## Drosophila melanogaster Tango1 (Transport and Golgi organization protein 1) [Q9VMA7]

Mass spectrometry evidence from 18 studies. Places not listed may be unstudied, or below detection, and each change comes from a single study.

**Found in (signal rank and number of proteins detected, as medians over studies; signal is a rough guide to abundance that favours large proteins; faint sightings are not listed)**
male accessory gland — rank 260 of 1500 (1 study)
S2R+ cells — rank 670 of 4200 (1 study)
prepupa — rank 1500 of 6900 (1 study)
testis — rank 1500 of 5700 (1 study)
midgut — rank 1000 of 2400 (1 study)
larva — rank 1700 of 5100 (2 studies, 1200 to 2200)
whole body — rank 1700 of 4900 (2 studies, 880 to 2500)
flight muscle — rank 1200 of 2200 (1 study)
head — rank 2100 of 5800 (2 studies, 1800 to 2400)

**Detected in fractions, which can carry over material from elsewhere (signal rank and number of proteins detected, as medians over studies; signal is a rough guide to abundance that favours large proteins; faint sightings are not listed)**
ovarian somatic cells, chromatin — rank 160 of 690 (1 study)
S2 cells, lipid droplets — rank 380 of 4100 (1 study)
L2-4 cells, final pellet — rank 810 of 3300 (1 study)

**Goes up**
dissected guts of adult male Drosophila melanogaster; P. entomophila infection (6 h) vs uninfected: 2× (n=5)
dissected guts of adult male Drosophila melanogaster; P. entomophila infection (16 h) vs uninfected: 2.2× (n=5)
dissected guts of adult female Drosophila melanogaster; P. entomophila infection (16 h) vs uninfected: 2.7× (n=5)

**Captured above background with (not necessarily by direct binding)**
NeutrAvidin pull-downs of biotinylated proteins from fat body of Drosophila melanogaster larvae 6 h after wing imaginal disc ablation; Golgi Mgat2-TurboID vs cytosolic V5-TurboID labeling: 74× (n=3)
NeutrAvidin pull-downs of biotinylated proteins from fat body of Drosophila melanogaster larvae 6 h after wing imaginal disc ablation; ER BirA*G3-ER vs cytosolic V5-TurboID labeling: 110× (n=3)
NeutrAvidin pull-downs of biotinylated proteins from fat body of Drosophila melanogaster larvae 6 h after wing imaginal disc ablation; Golgi Mgat2-TurboID vs lacZ without TurboID: 52× (n=3)
NeutrAvidin pull-downs of biotinylated proteins from fat body of Drosophila melanogaster larvae 0 h after wing imaginal disc ablation; Golgi Mgat2-TurboID vs cytosolic V5-TurboID labeling: 130× (n=3); this study has 4 more such comparisons
streptavidin pull-downs of biotinylated proteins from Drosophila S2 cells; dSTING-MiniTurbo pull-down vs EGFP control: 16× (n=6)
anti-GFP pull-downs from salivary glands of third instar Drosophila melanogaster larvae; MIM-Emerald pull-down vs yw control pull-down: 7.1× (n=4)

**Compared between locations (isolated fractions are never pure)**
Drosophila melanogaster; jump muscle vs flight muscle: 1.3× lower (n=2)